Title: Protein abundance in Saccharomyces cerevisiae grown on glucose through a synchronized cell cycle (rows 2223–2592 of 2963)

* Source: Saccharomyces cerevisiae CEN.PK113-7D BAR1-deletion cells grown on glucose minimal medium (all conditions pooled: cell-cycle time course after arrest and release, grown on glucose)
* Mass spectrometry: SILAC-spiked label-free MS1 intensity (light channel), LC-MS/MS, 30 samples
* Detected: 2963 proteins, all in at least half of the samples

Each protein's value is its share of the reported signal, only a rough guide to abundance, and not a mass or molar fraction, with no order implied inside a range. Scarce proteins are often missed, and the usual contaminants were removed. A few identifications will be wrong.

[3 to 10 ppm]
Symbol	Protein name
ABZ1	Aminodeoxychorismate synthase
ADD37	Alpha1-proteinase inhibitor-degradation deficient protein 37
AIM23	Altered inheritance of mitochondria protein 23, mitochondrial
AIM46	Altered inheritance of mitochondria protein 46, mitochondrial
ALG9	Alpha-1,2-mannosyltransferase ALG9
APM1	AP-1 complex subunit mu-1-I
APS1	AP-1 complex subunit sigma-1
ARG2	Amino-acid acetyltransferase, mitochondrial
ATG18	Autophagy-related protein 18
ATP10	Mitochondrial ATPase complex subunit ATP10
BDS1	Alkyl/aryl-sulfatase BDS1
BET4	Geranylgeranyl transferase type-2 subunit alpha
BIM1	Protein BIM1
BOS1	Protein transport protein BOS1
BPL1	Biotin--protein ligase
BUD16	Putative pyridoxal kinase BUD16
BUD31	Pre-mRNA-splicing factor BUD31
BUG1	Binder of USO1 and GRH1 protein 1
BUL1	Ubiquitin ligase-binding protein BUL1
BUL2	Ubiquitin ligase-binding protein BUL2
CCE1	Cruciform cutting endonuclease 1, mitochondrial
CCL1	Cyclin CCL1
CCW14	Covalently-linked cell wall protein 14
CDC14	Tyrosine-protein phosphatase CDC14
CDC36	General negative regulator of transcription subunit 2
CIT3	Citrate synthase 3, mitochondrial
CLP1	mRNA cleavage and polyadenylation factor CLP1
COQ11	MIOREX complex component 2
CPP1	Lipid-anchored plasma membrane protein CPP1
CPR2	Peptidyl-prolyl cis-trans isomerase B
CRG1	Probable S-adenosylmethionine-dependent methyltransferase CRG1
CRZ1	Transcriptional regulator CRZ1
CUE4	CUE domain-containing protein CUE4
CUZ1	CDC48-associated ubiquitin-like/zinc finger protein 1
CWP1	Cell wall protein CWP1
CYC7	Cytochrome c isoform 2
DEG1	tRNA pseudouridine(38/39) synthase
DRN1	CWF19-like protein DRN1
DSL1	Protein transport protein DSL1
EAF3	Chromatin modification-related protein EAF3
ECT1	Ethanolamine-phosphate cytidylyltransferase
EMC5	ER membrane protein complex subunit 5
ERG4	Delta(24(24(1)))-sterol reductase ERG4
ERP5	Protein ERP5
FMO1	Thiol-specific monooxygenase
FMP40	Protein adenylyltransferase SelO, mitochondrial
FMP46	Putative redox protein FMP46, mitochondrial
FOL3	Dihydrofolate synthetase
FUB1	Silencing boundary-establishment protein FUB1
FUN30	ATP-dependent helicase FUN30
GCG1	Glutathione-specific gamma-glutamylcyclotransferase
GDH3	NADP-specific glutamate dehydrogenase 2
HEL2	E3 ubiquitin-protein ligase HEL2
HEM14	Protoporphyrinogen oxidase
HLJ1	Protein HLJ1
HSM3	DNA mismatch repair protein HSM3
HUB1	Ubiquitin-like modifier HUB1
HXT4	Low-affinity glucose transporter HXT4
IBA57	Iron-sulfur cluster assembly factor IBA57, mitochondrial
IES2	Ino eighty subunit 2
IES6	Chromatin-remodeling complex subunit IES6
IGO2	mRNA stability protein IGO2
IML2	Inclusion body clearance protein IML2
IMO32	Probable alcohol acetyltransferase
IOC2	ISWI one complex protein 2
IPI1	Pre-rRNA-processing protein IPI1
ISW2	ISWI chromatin-remodeling complex ATPase ISW2
IVY1	Protein IVY1
IWR1	RNA polymerase II nuclear localization protein IWR1
JIP5	WD repeat-containing protein JIP5
JJJ3	Diphthamide biosynthesis protein 4
KAE1	tRNA N6-adenosine threonylcarbamoyltransferase
KRE9	Cell wall synthesis protein KRE9
KTR6	Mannosyltransferase KTR6
LAS17	Proline-rich protein LAS17
LCL2	Long chronological lifespan protein 2
LEC1	PX domain-containing protein LEC1
LOA1	Lysophosphatidic acid:oleoyl-CoA acyltransferase 1
LSM8	LSM2-LSM8 complex subunit LSM8
MAG1	DNA-3-methyladenine glycosylase
MCM5	Minichromosome maintenance protein 5
MCT1	Malonyl CoA-acyl carrier protein transacylase, mitochondrial
MDV1	Mitochondrial division protein 1
MED4	Mediator of RNA polymerase II transcription subunit 4
MET18	DNA repair/transcription protein MET18/MMS19
MGR1	Mitochondrial inner membrane i-AAA protease supercomplex subunit MGR1
MIX23	Mitochondrial intermembrane space cysteine motif-containing protein MIX23
MMS1	E3 ubiquitin-protein ligase linker protein MMS1
MNN1	Alpha-1,3-mannosyltransferase MNN1
MRM1	rRNA methyltransferase 1, mitochondrial
MRN1	RNA-binding protein MRN1
MRS1	Mitochondrial RNA-splicing protein MRS1
MSI1	Histone-binding protein MSI1
MSN4	Zinc finger protein MSN4
MSO1	Protein MSO1
MSP1	Outer mitochondrial transmembrane helix translocase
MTC3	Maintenance of telomere capping protein 3, mitochondrial
MTO1	Mitochondrial translation optimization protein 1
NAB6	RNA-binding protein NAB6
NAT3	N-terminal acetyltransferase B complex catalytic subunit NAT3
NBA1	Protein NBA1
NBP2	NAP1-binding protein 2
NCA2	Nuclear control of ATPase protein 2
NDE2	External NADH-ubiquinone oxidoreductase 2, mitochondrial
NMD5	Nonsense-mediated mRNA decay protein 5
NOP8	60S ribosome subunit biogenesis protein NOP8
NUP85	Nucleoporin NUP85
OPI1	Transcriptional repressor OPI1
PBA1	Proteasome chaperone 1
PBP2	PAB1-binding protein 2
PDS5	Sister chromatid cohesion protein PDS5
PHO2	Regulatory protein PHO2
PIB2	Glutamine sensor PIB2
PIK1	Phosphatidylinositol 4-kinase PIK1
PIS1	CDP-diacylglycerol--inositol 3-phosphatidyltransferase
PLP1	Phosducin-like protein 1
POL12	DNA polymerase alpha subunit B
POP1	Ribonucleases P/MRP protein subunit POP1
PPA2	Inorganic pyrophosphatase, mitochondrial
PRM15	Phosphoribomutase
PRP3	U4/U6 small nuclear ribonucleoprotein PRP3
PTM1	Membrane protein PTM1
REX2	Oligoribonuclease, mitochondrial
RKR1	E3 ubiquitin-protein ligase listerin
RPD3	Histone deacetylase RPD3
RSC2	Chromatin structure-remodeling complex subunit RSC2
RSC30	Chromatin structure-remodeling complex protein RSC30
RTS1	Serine/threonine-protein phosphatase 2A 56 kDa regulatory subunit delta isoform
RTT10	tRNA (34-2'-O)-methyltransferase regulator RTT10
RUD3	GRIP domain-containing protein RUD3
RXT2	Transcriptional regulatory protein RXT2
SDC1	COMPASS component SDC1
SEC2	Rab guanine nucleotide exchange factor SEC2
SED4	Putative guanine nucleotide-exchange factor SED4
SED5	Integral membrane protein SED5
SKN7	Transcription factor SKN7
SLX9	Ribosome biogenesis protein SLX9
SNO1	Pyridoxal 5'-phosphate synthase subunit SNO1
SPC110	Spindle pole body component 110
SPC2	Signal peptidase complex subunit 2
SPP1	COMPASS component SPP1
SPT8	SAGA complex subunit SPT8
SRP102	Signal recognition particle receptor subunit beta
STE12	Protein STE12
STE24	CAAX prenyl protease 1
SUA5	Threonylcarbamoyl-AMP synthase
SUR2	Sphingolipid C4-hydroxylase SUR2
SWC4	SWR1-complex protein 4
SWP1	Dolichyl-diphosphooligosaccharide--protein glycosyltransferase subunit SWP1
SYO1	Synchronized import protein 1
TAF4	Transcription initiation factor TFIID subunit 4
TFB3	RNA polymerase II transcription factor B subunit 3
TFB6	General transcription and DNA repair factor IIH subunit TFB6
THG1	tRNA(His) guanylyltransferase
THI20	Hydroxymethylpyrimidine/phosphomethylpyrimidine kinase THI20
TIP41	Type 2A phosphatase activator TIP41
TMA23	Protein TMA23
TRS23	Trafficking protein particle complex subunit 23
TY1B-NL2	Transposon Ty1-NL2 Gag-Pol polyprotein
UBC5	Ubiquitin-conjugating enzyme E2-16 kDa
UBP10	Ubiquitin carboxyl-terminal hydrolase 10
UPF3	Nonsense-mediated mRNA decay protein 3
URB1	Nucleolar pre-ribosomal-associated protein 1
URM1	Ubiquitin-related modifier 1
UTR1	NAD(+) kinase
VAN1	Mannan polymerase I complex VAN1 subunit
VPS13	Intermembrane lipid transfer protein VPS13
VPS9	Vacuolar protein sorting-associated protein 9
YAF9	Protein AF-9 homolog
YDR476C	Uncharacterized protein YDR476C
YER079W	Uncharacterized protein YER079W
YFH7	ATP-dependent kinase YFH7
YGR122W	Uncharacterized protein YGR122W
YKL069W	Free methionine-R-sulfoxide reductase
YLR407W	Uncharacterized protein YLR407W
YML082W	Putative cystathionine gamma-synthase YML082W
YNL035C	Uncharacterized WD repeat-containing protein YNL035C
YTA6	Probable 26S proteasome subunit YTA6

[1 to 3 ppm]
Gene	Name
ACF2	Glucan endo-1,3-beta-D-glucosidase 2
AIM3	Altered inheritance of mitochondria protein 3
AIM32	Altered inheritance of mitochondria protein 32
ALG1	Chitobiosyldiphosphodolichol beta-mannosyltransferase
APL2	AP-1 complex subunit beta-1
APL3	AP-2 complex subunit alpha
ARL3	ADP-ribosylation factor-like protein 3
ASM4	Nucleoporin ASM4
ATG21	Autophagy-related protein 21
ATG3	Autophagy-related protein 3
ATG39	Autophagy-related protein 39
ATG44	Mitofissin
ATP23	Mitochondrial inner membrane protease ATP23
BEM4	GTPase-GDP dissociation stimulator BEM4
BIK1	Nuclear fusion protein BIK1
BLM10	Proteasome activator BLM10
BNI1	Protein BNI1
BYE1	Transcription factor BYE1
CAB5	Dephospho-CoA kinase CAB5
CAC2	Chromatin assembly factor 1 subunit B
CAF4	CCR4-associated factor 4
CCC1	Protein CCC1
CDC24	Cell division control protein 24
CHS1	Chitin synthase 1
CHS3	Chitin synthase 3
COG6	Conserved oligomeric Golgi complex subunit 6
COY1	Protein CASP
CSA1	CDC5 pindle pole body anchor protein 1
CSC1	Calcium permeable stress-gated cation channel 1
CSM1	Monopolin complex subunit CSM1
CTK1	CTD kinase subunit alpha
DAD3	DASH complex subunit DAD3
DBF2	Cell cycle protein kinase DBF2
DBF20	Serine/threonine-protein kinase DBF20
DBP1	ATP-dependent RNA helicase DBP1
DIA1	Protein DIA1
DMA2	E3 ubiquitin-protein ligase DMA2
DNF2	Phospholipid-transporting ATPase DNF2
DPH1	2-(3-amino-3-carboxypropyl)histidine synthase subunit 1
DPH6	Diphthine--ammonia ligase
ECM32	Putative ATP-dependent RNA helicase ECM32
ECM38	Glutathione hydrolase proenzyme
EGO2	Protein EGO2
ELP6	Elongator complex protein 6
EPS1	ER-retained PMA1-suppressing protein 1
EXO70	Exocyst complex component EXO70
FAT1	Very long-chain fatty acid transport protein
FYV6	Protein FYV6
FYV8	Protein FYV8
FZF1	Zinc finger protein FZF1
GAL11	Mediator of RNA polymerase II transcription subunit 15
GAT1	Transcriptional regulatory protein GAT1
GCN5	Histone acetyltransferase GCN5
GCR2	Glycolytic genes transcriptional activator GCR2
GDE1	Glycerophosphocholine phosphodiesterase GDE1
GEP4	Phosphatidylglycerophosphatase GEP4, mitochondrial
GID8	GID complex subunit 8
GPM3	Phosphoglycerate mutase 3
GPN2	GPN-loop GTPase 2
GPN3	GPN-loop GTPase 3
GPX1	Glutathione peroxidase-like peroxiredoxin 1
GSY1	Glycogen [starch] synthase isoform 1
GTB1	Glucosidase 2 subunit beta
GTR2	GTP-binding protein GTR2
GYL1	Probable GTPase-activating protein GYL1
GYP5	GTPase-activating protein GYP5
GYP7	GTPase-activating protein GYP7
HAP5	Transcriptional activator HAP5
HEH2	Inner nuclear membrane protein HEH2
IDP3	Isocitrate dehydrogenase [NADP]
IES3	Ino eighty subunit 3
INA17	Inner membrane assembly complex subunit 17
INA22	Inner membrane assembly complex subunit 22
IRA1	Inhibitory regulator protein IRA1
IRC6	Increased recombination centers protein 6
ISA2	Iron-sulfur assembly protein 2
KAP120	Importin beta-like protein KAP120
KEX1	Pheromone-processing carboxypeptidase KEX1
KSS1	Mitogen-activated protein kinase KSS1
LAM5	Membrane-anchored lipid-binding protein LAM5
LDO45	Lipid droplet organization protein LDO45
LEA1	U2 small nuclear ribonucleoprotein A'
LRS4	Monopolin complex subunit LRS4
MDM35	Mitochondrial distribution and morphology protein 35
MED11	Mediator of RNA polymerase II transcription subunit 11
MED2	Mediator of RNA polymerase II transcription subunit 2
MFT1	THO complex subunit MFT1
MLP2	Protein MLP2
MOT3	Transcriptional activator/repressor MOT3
MSS2	Protein MSS2, mitochondrial
MST1	Threonine--tRNA ligase, mitochondrial
MTR3	Exosome complex component MTR3
NBP35	Cytosolic Fe-S cluster assembly factor NBP35
NCB2	Negative cofactor 2 complex subunit beta
NDC1	Nucleoporin NDC1
NGL1	RNA exonuclease NGL1
NOC4	Nucleolar complex protein 4
NRK1	Nicotinamide riboside kinase
NTA1	Protein N-terminal amidase
OCA4	Protein OCA4
OKP1	Inner kinetochore subunit OKP1
OSM1	Fumarate reductase 2
PAH1	Phosphatidic acid phosphohydrolase 1
PAM1	Protein PAM1
PAN3	PAN2-PAN3 deadenylation complex subunit PAN3
PCF11	Protein PCF11
PDP3	NuA3 HAT complex component PDP3
PET100	Protein PET100, mitochondrial
PET54	Protein PET54
PIH1	Protein interacting with Hsp90 1
PKC1	Protein kinase C-like 1
PMA2	Plasma membrane ATPase 2
PNG1	Peptide-N(4)-(N-acetyl-beta-glucosaminyl)asparagine amidase
POL1	DNA polymerase alpha catalytic subunit A
POL2	DNA polymerase epsilon catalytic subunit A
POM33	Pore membrane protein of 33 kDa
POM34	Nucleoporin POM34
POP2	Poly(A) ribonuclease POP2
POP6	Ribonucleases P/MRP protein subunit POP6
PRI2	DNA primase large subunit
PRP21	Pre-mRNA-splicing factor PRP21
PSH1	RING finger protein PSH1
PSP1	Protein PSP1
PSR1	Phosphatase PSR1
PTC4	Protein phosphatase 2C homolog 4
PTP1	Tyrosine-protein phosphatase 1
PXP2	Peroxisomal protein 2
RAD2	DNA repair protein RAD2
RBD2	Rhomboid-type serine protease 2
RGI2	Respiratory growth induced protein 2
RIM2	Mitochondrial pyrimidine nucleotide transporter RIM2
RPN14	26S proteasome regulatory subunit RPN14
RRP46	Exosome complex component RRP46
RSC1	Chromatin structure-remodeling complex subunit RSC1
RSC3	Chromatin structure-remodeling complex protein RSC3
RUB1	NEDD8-like protein RUB1
SAM37	Sorting assembly machinery 37 kDa subunit
SEC11	Signal peptidase complex catalytic subunit SEC11
SEC16	COPII coat assembly protein SEC16
SEC9	Protein transport protein SEC9
SET2	Histone-lysine N-methyltransferase, H3 lysine-36 specific
SFB2	SED5-binding protein 2
SFT1	Protein transport protein SFT1
SGF73	SAGA complex subunit SGF73
SHY1	Cytochrome oxidase assembly protein SHY1
SIR2	NAD-dependent histone deacetylase SIR2
SKI6	Exosome complex component SKI6
SKT5	Chitin synthase regulator SKT5
SLH1	RQC trigger complex helicase SLH1
SNC1	Synaptobrevin homolog 1
SND1	SRP-independent targeting protein 1
SNU114	Pre-mRNA-splicing factor SNU114
SNU71	U1 small nuclear ribonucleoprotein component SNU71
SRB6	Mediator of RNA polymerase II transcription subunit 22
SSL2	General transcription and DNA repair factor IIH helicase/translocase subunit XPB/SSL2
STU2	Protein STU2
SWA2	Auxilin-like clathrin uncoating factor SWA2
SWC5	SWR1-complex protein 5
SWS2	Small ribosomal subunit protein uS13m
TCM62	Mitochondrial chaperone TCM62
THO2	THO complex subunit 2
THP2	THO complex subunit THP2
TPK2	cAMP-dependent protein kinase type 2
TRM13	tRNA:m(4)X modification enzyme TRM13
TRR2	Thioredoxin reductase 2, mitochondrial
TRS33	Trafficking protein particle complex subunit 33
TUB4	Tubulin gamma chain
UBX5	UBX domain-containing protein 5
UNG1	Uracil-DNA glycosylase
URB2	Nucleolar pre-ribosomal-associated protein 2
UTP30	Ribosome biogenesis protein UTP30
VAC14	Vacuole morphology and inheritance protein 14
VAC7	Vacuolar segregation protein 7
VAM7	Vacuolar morphogenesis protein 7
VHS3	Phosphopantothenoylcysteine decarboxylase subunit VHS3
VMS1	tRNA endonuclease VMS1
VOA1	V0 assembly protein 1
VPS35	Vacuolar protein sorting-associated protein 35
VPS36	Vacuolar protein-sorting-associated protein 36
VPS51	Vacuolar protein sorting-associated protein 51
XDJ1	DnaJ protein homolog XDJ1
YAH1	Adrenodoxin homolog, mitochondrial
YAP1	AP-1-like transcription factor YAP1
YBL059W	Uncharacterized protein YBL059W
YER152C	Uncharacterized protein YER152C
YHC1	U1 small nuclear ribonucleoprotein C
YLR345W	Putative 6-phosphofructo-2-kinase/fructose-2,6-bisphosphatase YLR345W
YML108W	Uncharacterized protein YML108W
YNL050C	Uncharacterized protein YNL050C
YPL067C	Uncharacterized protein YPL067C
YPL245W	Uncharacterized protein YPL245W
YTA7	ATPase histone chaperone YTA7